== Mus musculus Protein Tob2 (Tob2) ==

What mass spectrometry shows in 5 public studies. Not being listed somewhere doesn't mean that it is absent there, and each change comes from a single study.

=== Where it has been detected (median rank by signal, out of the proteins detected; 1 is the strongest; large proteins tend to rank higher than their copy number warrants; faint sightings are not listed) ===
IMG microglial cells  no. 3700 of 8100 (1 study)

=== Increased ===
primary B cells from mouse lymph nodes; activated vs naive: quantified only in Activated control (n=3)
primary CD4+ T cells from mice transduced with an empty vector; CD3/CD28 activation for 24 h vs non-stimulated, empty vector: quantified only in Control 24 h (n=4)

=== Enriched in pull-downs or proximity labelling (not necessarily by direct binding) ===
streptavidin pull-downs of biotinylated proteins from mouse RAW264.7 macrophage cells expressing TurboID; TurboID-TTP pull-down vs TurboID alone, both after LPS for 4 h: 10-fold (n=3)
streptavidin pull-downs of biotinylated proteins from mouse RAW264.7 macrophage cells expressing TurboID; TurboID-TTP pull-down vs TurboID alone, both after epoxomicin for 4 h: 5.5-fold (n=3)

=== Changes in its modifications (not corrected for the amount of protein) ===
S255 phosphorylation (Q9JM55): mouse 3T3-L1 adipocytes differentiated in culture; dexamethasone vs untreated, both insulin-stimulated: 1.7-fold higher (n=4)